# Plasmodium falciparum CLAMP domain-containing protein, putative (PF3D7_1367200) [C0H5L0]

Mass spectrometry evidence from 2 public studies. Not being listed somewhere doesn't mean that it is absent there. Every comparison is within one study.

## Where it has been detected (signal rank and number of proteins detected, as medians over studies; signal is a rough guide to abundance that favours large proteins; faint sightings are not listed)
stage V gametocytes  #1500 of 2300 (1 study)

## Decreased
GID2 knockout vs wild type [Plasmodium falciparum parasites in cultured human red blood cells, whole cell lysate]: 2.7x (n=5)
DPL deletion vs wild type, day 6 [Plasmodium falciparum IGP2 gametocytes in cultured human red blood cells]: 2.6x (n=4)
DPL deletion vs wild type, day 9 [Plasmodium falciparum IGP2 gametocytes in cultured human red blood cells]: 5.8x (n=4)
DPL deletion vs wild type, day 12 [Plasmodium falciparum IGP2 gametocytes in cultured human red blood cells]: 6.2x (n=4)